## Lung metabolite changes in wild-type female mice one day after acute ozone exposure (GC-MS)

Lean female C57BL/6J mice breathed 2 ppm ozone or room air for three hours, without food or water during exposure, and lungs were collected a day later after flushing out blood. Ozone is a reactive oxidant gas that damages airway lining cells and triggers inflammation.

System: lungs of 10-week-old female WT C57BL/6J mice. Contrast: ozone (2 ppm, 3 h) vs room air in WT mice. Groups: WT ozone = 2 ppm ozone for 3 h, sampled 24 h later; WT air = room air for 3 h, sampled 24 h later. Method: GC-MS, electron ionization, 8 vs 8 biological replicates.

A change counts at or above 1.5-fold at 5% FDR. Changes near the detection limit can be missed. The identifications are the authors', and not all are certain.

Of 107 compounds tested, 5 were higher and 3 lower in “WT ozone” than in “WT air”.

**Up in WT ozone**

| Metabolite | Fold change | Replicates agreeing |
| --- | --- | --- |
| 2-Aminobutyric acid | 3x | 8/8 |
| Putrescine | 2.2x | 8/8 |
| 3-Hydroxybutyric acid | 1.8x | 8/8 |
| Benzoic acid | 1.6x | 8/8 |
| MG 18:1 | 1.5x | 8/8 |

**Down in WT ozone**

| Compound | Fold change | Replicates agreeing |
| --- | --- | --- |
| chiro-Inositol | 1.7x | 5/5 |
| Dehydroascorbic acid | 1.7x | 6/7 |
| scyllo-Inositol | 1.6x | 8/8 |

Putrescine, a polyamine made by ornithine decarboxylase in proliferating and repairing tissue, rises along with 2-aminobutyrate, which is linked to glutathione metabolism under oxidative stress. Dehydroascorbate, the oxidized form of vitamin C, is lower. The rise in 3-hydroxybutyrate may reflect reduced food intake after exposure rather than a direct lung effect.